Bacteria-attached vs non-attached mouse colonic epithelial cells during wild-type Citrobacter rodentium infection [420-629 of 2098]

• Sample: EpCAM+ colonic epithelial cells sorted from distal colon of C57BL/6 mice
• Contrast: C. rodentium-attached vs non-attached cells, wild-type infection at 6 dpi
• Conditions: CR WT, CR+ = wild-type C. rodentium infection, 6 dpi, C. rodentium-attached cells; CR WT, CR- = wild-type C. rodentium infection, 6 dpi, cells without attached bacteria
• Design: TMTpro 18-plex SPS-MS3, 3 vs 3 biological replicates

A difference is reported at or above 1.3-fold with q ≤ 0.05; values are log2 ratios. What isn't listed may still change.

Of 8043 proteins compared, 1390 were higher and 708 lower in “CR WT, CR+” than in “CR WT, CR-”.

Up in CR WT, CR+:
Peptidyl-prolyl cis-trans isomerase (fkpA): +3.5, 3/3 agree; Glucans biosynthesis protein G (mdoG): +3.5, 3/3 agree; Putative aliphatic sulfonates ABC transporter,substrate-binding protein (ssuA): +3.5, 3/3 agree; Cold shock-like protein CspC (cspC): +3.5, 3/3 agree; 30S ribosomal protein S11 (rpsK): +3.5, 3/3 agree; Glutamine synthetase (glnA): +3.5, 3/3 agree; Fumarate hydratase class I (fumA): +3.5, 3/3 agree; Cys regulon transcriptional activator (cysB): +3.5, 2/2 agree; Cell division protein FtsZ (ftsZ): +3.5, 3/3 agree; Argininosuccinate lyase (argH): +3.5, 3/3 agree; Alkanesulfonate monooxygenase (ssuD1): +3.5, 3/3 agree; Outer membrane protein assembly factor BamB (bamB): +3.5, 3/3 agree; Histidine biosynthesis bifunctional protein HisB (hisB): +3.5, 3/3 agree; Putative membrane protein (ROD_31401): +3.5, 3/3 agree; Putative NAD(P)H nitroreductase (ROD_12931): +3.5, 3/3 agree; Malate dehydrogenase (mdh): +3.5, 3/3 agree; Mannose-specific PTS system EIID component (manZ): +3.5, 3/3 agree; 4-methyl-5(B-hydroxyethyl)-thiazole monophosphate biosynthesis protein (thiJ): +3.5, 3/3 agree; Phosphoserine aminotransferase (serC): +3.5, 3/3 agree.
Putative prophage lipoprotein (ROD_19941): +3.5, 3/3 agree; trimethylamine-N-oxide reductase (torZ): +3.5, 3/3 agree; Glucose-specific PTS system EIIA component (crr): +3.5, 3/3 agree; Fructose-specific PTS system EIIBC component (fruA): +3.5, 3/3 agree; Acyl carrier protein (acpP): +3.5, 3/3 agree; Glycerol-3-phosphate acyltransferase (plsY): +3.5, 2/2 agree; Chaperonin GroEL (groL): +3.5, 3/3 agree; Putative short chain dehydrogenase (ROD_05481): +3.5, 3/3 agree; Putative glutathione S-transferase (ROD_08441): +3.5, 3/3 agree; Gamma-glutamyl phosphate reductase (proA): +3.5, 3/3 agree; Aspartate--ammonia ligase (asnA): +3.5, 3/3 agree; oligopeptidase A (prlC): +3.5, 3/3 agree; Tol-Pal system protein TolR (tolR): +3.5, 3/3 agree; Phosphoadenosine 5'-phosphosulfate reductase (cysH): +3.5, 3/3 agree; DgaE family pyridoxal phosphate-dependent ammonia lyase (ROD_33051): +3.5, 3/3 agree; Ketol-acid reductoisomerase (NADP(+)) (ilvC): +3.5, 3/3 agree; 2,3-bisphosphoglycerate-dependent phosphoglycerate mutase (gpmA): +3.5, 3/3 agree; Homoserine kinase (thrB): +3.5, 3/3 agree; DNA-directed RNA polymerase subunit beta' (rpoC): +3.5, 3/3 agree.
Transcriptional regulator (ROD_46301): +3.5, 3/3 agree; Glucose-6-phosphate 1-dehydrogenase (zwf): +3.5, 3/3 agree; Acyl-[acyl-carrier-protein]--UDP-N-acetylglucosamine O-acyltransferase (lpxA): +3.5, 3/3 agree; serine-type D-Ala-D-Ala carboxypeptidase (dacA): +3.4, 3/3 agree; Peroxiredoxin (Osmotically-inducible protein C) (osmC): +3.4, 3/3 agree; Protein HflC (hflC): +3.4, 3/3 agree; Polyribonucleotide nucleotidyltransferase (pnp): +3.4, 3/3 agree; Dihydroxy-acid dehydratase (ilvD): +3.4, 3/3 agree; UPF0438 protein YifE (ROD_39821): +3.4, 3/3 agree; Enoyl-[acyl-carrier-protein] reductase (fabI): +3.4, 3/3 agree; Fructose-bisphosphate aldolase (fbaA): +3.4, 3/3 agree; Triosephosphate isomerase (tpiA): +3.4, 3/3 agree; RNA polymerase sigma factor RpoD (rpoD): +3.4, 3/3 agree; Thioredoxin (trxA): +3.4, 3/3 agree; 23S rRNA (guanosine-2'-O-)-methyltransferase RlmB (rlmB): +3.4, 3/3 agree; Catalase (katE): +3.4, 3/3 agree; Chaperone protein DnaK (dnaK): +3.4, 3/3 agree; ATP synthase subunit alpha (atpA): +3.4, 3/3 agree; 50S ribosomal protein L22 (rplV): +3.4, 3/3 agree.
Periplasmic serine endoprotease DegP-like (htrA): +3.4, 3/3 agree; Succinate--CoA ligase (sucD): +3.4, 3/3 agree; Glutamine--fructose-6-phosphate aminotransferase [isomerizing] (glmS): +3.4, 3/3 agree; Osmotically-inducible protein Y (osmY): +3.4, 3/3 agree; 50S ribosomal protein L31 (rpmE): +3.4, 3/3 agree; 50S ribosomal protein L13 (rplM): +3.4, 3/3 agree; Cell shape-determining protein MreB (mreB): +3.4, 3/3 agree; Pyridoxine 5'-phosphate synthase (pdxJ): +3.4, 3/3 agree; tRNA N6-adenosine threonylcarbamoyltransferase (tsaD): +3.4, 3/3 agree; ATP-dependent Clp protease ATP-binding subunit (clpA): +3.4, 3/3 agree; Putative acetyltransferase (ROD_46761): +3.4, 3/3 agree; Integration host factor subunit alpha (ihfA): +3.4, 3/3 agree; Putative modulator of DNA gyrase (pmbA): +3.4, 3/3 agree; GMP synthase [glutamine-hydrolyzing] (guaA): +3.4, 3/3 agree; Peptidyl-prolyl cis-trans isomerase (fklB): +3.4, 3/3 agree; ATP-dependent RNA helicase DeaD (deaD): +3.4, 3/3 agree; 30S ribosomal protein S1 (rpsA): +3.4, 3/3 agree; NADH-quinone oxidoreductase (nuoG): +3.4, 3/3 agree; Major outer membrane lipoprotein Lpp (lpp): +3.4, 3/3 agree.
Quinone oxidoreductase (qor): +3.4, 3/3 agree; Cytoskeleton protein RodZ (rodZ): +3.4, 3/3 agree; Uracil phosphoribosyltransferase (upp): +3.4, 3/3 agree; Stringent starvation protein A (sspA): +3.4, 3/3 agree; 2-dehydro-3-deoxyphosphooctonate aldolase (kdsA): +3.4, 3/3 agree; NADH-quinone oxidoreductase subunit C/D (nuoC): +3.4, 3/3 agree; D-alanine--D-alanine ligase (ddlB): +3.4, 3/3 agree; Acetate kinase (ackA): +3.4, 3/3 agree; Two-component response regulator (phoP): +3.4, 3/3 agree; Elongation factor Tu (tufA): +3.4, 3/3 agree; Peptidyl-prolyl cis-trans isomerase (ppiA): +3.4, 3/3 agree; Putative endoribonuclease (ROD_33141): +3.4, 3/3 agree; Thiosulphate ABC transporter, substrate-binding protein (cysP): +3.4, 3/3 agree; Autonomous glycyl radical cofactor (grcA): +3.4, 3/3 agree; Putative outer membrane assembly protein (asmA): +3.4, 3/3 agree; Glucosamine-6-phosphate deaminase (nagB): +3.4, 3/3 agree; Integration host factor subunit beta (ihfB): +3.4, 3/3 agree; 30S ribosomal protein S6 (rpsF): +3.4, 3/3 agree; Glucose-6-phosphate isomerase (pgi): +3.4, 3/3 agree.
Putative short chain dehydrogenase (ROD_17331): +3.4, 3/3 agree; D-ribose ABC transporter, substrate-binding protein (rbsB): +3.4, 3/3 agree; Met repressor (metJ): +3.4, 3/3 agree; 33 kDa chaperonin (hslO): +3.4, 3/3 agree; Chaperone protein DnaJ (dnaJ): +3.4, 3/3 agree; 4-hydroxy-3-methylbut-2-en-1-yl diphosphate synthase (flavodoxin) (ispG): +3.4, 3/3 agree; Protein QmcA (ROD_05441): +3.4, 3/3 agree; Transcription termination/antitermination protein NusG (nusG): +3.4, 3/3 agree; Penicillin-binding protein activator LpoA (lpoA): +3.4, 3/3 agree; 2,3,4,5-tetrahydropyridine-2,6-dicarboxylate N-succinyltransferase (dapD): +3.4, 3/3 agree.

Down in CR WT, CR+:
Nucleolar protein 8 (Nol8): -0.9, 3/3 agree; WD repeat-containing protein 74 (Wdr74): -0.9, 3/3 agree; rRNA methyltransferase 3, mitochondrial (Mrm3): -0.9, 3/3 agree; Activated RNA polymerase II transcriptional coactivator p15 (Sub1): -0.9, 3/3 agree; Serine/threonine-protein kinase PLK1 (Plk1): -0.9, 3/3 agree; PWWP domain-containing DNA repair factor 3A (Pwwp3a): -0.9, 3/3 agree; Chromosome-associated kinesin KIF4 (Kif4): -0.9, 3/3 agree; Centriolin (Cntrl): -0.9, 3/3 agree; Nucleolar RNA helicase 2 (Ddx21): -0.9, 3/3 agree; Coiled-coil domain-containing protein 137 (Ccdc137): -0.9, 3/3 agree; Telomeric repeat-binding factor 1 (Terf1): -0.8, 3/3 agree; ProSAAS (Pcsk1n): -0.8, 3/3 agree; Ephrin type-B receptor 4 (Ephb4): -0.8, 3/3 agree; Centrosome-associated protein CEP250 (Cep250): -0.8, 3/3 agree; Protein-tyrosine kinase 6 (Ptk6): -0.8, 3/3 agree; High affinity cationic amino acid transporter 1 (Slc7a1): -0.8, 3/3 agree; Phosphatidylethanolamine-binding protein 1 (Pebp1): -0.8, 3/3 agree; Eukaryotic translation initiation factor 5A-1 (Eif5a): -0.8, 3/3 agree; Atypical kinase COQ8A, mitochondrial (Coq8a): -0.8, 3/3 agree; Ribosome biogenesis protein NOP53 (Nop53): -0.8, 3/3 agree; AT-rich interactive domain-containing protein 5B (Arid5b): -0.8, 3/3 agree; Coiled-coil domain-containing protein 77 (Ccdc77): -0.8, 3/3 agree; ESF1 homolog (Esf1): -0.8, 3/3 agree.
High mobility group protein B3 (Hmgb3): -0.8, 3/3 agree; Sister chromatid cohesion protein DCC1 (DSCC1): -0.8, 3/3 agree; Glycerol-3-phosphate phosphatase (Pgp): -0.8, 3/3 agree; PWWP domain-containing protein 2A (Pwwp2a): -0.8, 3/3 agree; Cholesin (Chlsn): -0.8, 3/3 agree; Ribosome biogenesis protein SLX9 homolog (Slx9): -0.8, 3/3 agree; DnaJ homolog subfamily C member 15 (Dnajc15): -0.8, 3/3 agree; Platelet-derived growth factor receptor beta (Pdgfrb): -0.8, 3/3 agree; WD repeat-containing protein 55 (Wdr55): -0.8, 3/3 agree; Transcription factor p65 (Rela): -0.8, 3/3 agree; RNA cytidine acetyltransferase (Nat10): -0.8, 3/3 agree; Sex comb on midleg-like protein 4 (Scml4): -0.8, 3/3 agree; Multifunctional procollagen lysine hydroxylase and glycosyltransferase LH3 (Plod3): -0.8, 3/3 agree; Fatty acid-binding protein, intestinal (Fabp2): -0.8, 3/3 agree; Galectin-2 (Lgals2): -0.8, 3/3 agree; Rho-related GTP-binding protein RhoE (Rnd3): -0.8, 3/3 agree; Chromobox protein homolog 5 (Cbx5): -0.8, 3/3 agree; Leydig cell tumor 10 kDa protein homolog (D8Ertd738e): -0.8, 3/3 agree; Ephrin type-A receptor 4 (Epha4): -0.8, 3/3 agree; Fanconi anemia group A protein homolog (Fanca): -0.8, 3/3 agree; Steroid receptor RNA activator 1 (Sra1): -0.8, 3/3 agree; ATP-dependent DNA helicase DDX31 (Ddx31): -0.8, 3/3 agree; Perilipin-3 (Plin3): -0.8, 3/3 agree.
Rab-interacting lysosomal protein (Rilp): -0.8, 3/3 agree; Putative protein-lysine deacylase ABHD14B (Abhd14b): -0.8, 3/3 agree; Large neutral amino acids transporter small subunit 1 (Slc7a5): -0.8, 3/3 agree; PIN2/TERF1-interacting telomerase inhibitor 1 (Pinx1): -0.8, 3/3 agree; Neuron-specific calcium-binding protein hippocalcin (Hpca): -0.8, 3/3 agree; High mobility group protein B1 (Hmgb1): -0.8, 3/3 agree; Protein MAK16 homolog (Mak16): -0.8, 3/3 agree; 28S rRNA (cytosine-C(5))-methyltransferase (Nop2): -0.8, 3/3 agree; Large ribosomal subunit protein P1 (Rplp1): -0.8, 3/3 agree; GTPase Era, mitochondrial (Eral1): -0.8, 3/3 agree; Charged multivesicular body protein 4b (Chmp4b): -0.8, 3/3 agree; Glycine amidinotransferase, mitochondrial (Gatm): -0.8, 3/3 agree; CCAAT/enhancer-binding protein alpha (Cebpa): -0.8, 3/3 agree; Kinetochore-associated protein 1 (Kntc1): -0.8, 3/3 agree; Inositol 1,4,5-trisphosphate-gated calcium channel ITPR1 (Itpr1): -0.8, 3/3 agree; Cysteine sulfinic acid decarboxylase (Csad): -0.8, 3/3 agree; Osteoclast-stimulating factor 1 (Ostf1): -0.8, 3/3 agree; Thymidine kinase, cytosolic (Tk1): -0.8, 3/3 agree; DNA (cytosine-5)-methyltransferase 1 (Dnmt1): -0.8, 3/3 agree; Galactose mutarotase (Galm): -0.8, 3/3 agree; Ran-binding protein 3 (Ranbp3): -0.8, 3/3 agree; Gasdermin-C2 (Gsdmc2): -0.8, 3/3 agree; Prefoldin subunit 5 (Pfdn5): -0.8, 3/3 agree.
Inactive tyrosine-protein kinase 7 (Ptk7): -0.8, 3/3 agree; BAR/IMD domain-containing adapter protein 2-like 2 (Baiap2l2): -0.8, 3/3 agree; Small ribosomal subunit protein eS28 (Rps28): -0.8, 3/3 agree; U3 small nucleolar ribonucleoprotein protein MPP10 (Mphosph10): -0.8, 3/3 agree; Uncharacterized protein C11orf98 homolog (Q9D937): -0.8, 3/3 agree; Glutaredoxin-3 (Glrx3): -0.8, 3/3 agree; Transcription elongation factor A protein 1 (Tcea1): -0.8, 3/3 agree; Peroxiredoxin-2 (Prdx2): -0.8, 3/3 agree; Adenosine 5'-monophosphoramidase HINT1 (Hint1): -0.8, 3/3 agree; Chromobox protein homolog 3 (Cbx3): -0.8, 3/3 agree; TNF receptor-associated factor 6 (Traf6): -0.8, 3/3 agree; Probable ATP-dependent RNA helicase DDX10 (Ddx10): -0.8, 3/3 agree; Ribosomal RNA processing protein 1 homolog A (Rrp1): -0.8, 3/3 agree; Ubiquinol-cytochrome c reductase complex assembly factor 1 (Uqcc1): -0.8, 3/3 agree; DnaJ homolog subfamily C member 24 (Dnajc24): -0.8, 3/3 agree; Toll-like receptor 1 (Tlr1): -0.8, 3/3 agree; Zinc finger MYM-type protein 3 (Zmym3): -0.8, 3/3 agree; Protein FAM118B (Fam118b): -0.8, 3/3 agree; Dedicator of cytokinesis protein 11 (Dock11): -0.8, 3/3 agree; DNA primase small subunit (Prim1): -0.8, 3/3 agree; B-cell lymphoma/leukemia 10 (Bcl10): -0.8, 3/3 agree; Little elongation complex subunit 1 (Ice1): -0.8, 3/3 agree; Lysine-rich nucleolar protein 1 (Knop1): -0.8, 3/3 agree.
Reduced folate transporter (Slc19a1): -0.8, 3/3 agree; N-acetyl-D-glucosamine kinase (Nagk): -0.8, 3/3 agree; Signal recognition particle 14 kDa protein (Srp14): -0.8, 3/3 agree; H-2 class II histocompatibility antigen, A beta chain (H2-Ab1): -0.8, 3/3 agree; U3 small nucleolar RNA-associated protein NOL7 (Nol7): -0.8, 3/3 agree; Charged multivesicular body protein 2a (Chmp2a): -0.8, 3/3 agree; Serine hydroxymethyltransferase, cytosolic (Shmt1): -0.8, 3/3 agree; High mobility group protein HMG-I/HMG-Y (Hmga1): -0.8, 3/3 agree; Coiled-coil domain-containing protein 43 (Ccdc43): -0.8, 3/3 agree; Inosine-5'-monophosphate dehydrogenase 2 (Impdh2): -0.8, 3/3 agree; Ubiquitin-like protein NEDD8 (Nedd8): -0.8, 3/3 agree; Programmed cell death protein 5 (Pdcd5): -0.7, 3/3 agree; Poly [ADP-ribose] polymerase 2 (Parp2): -0.7, 3/3 agree.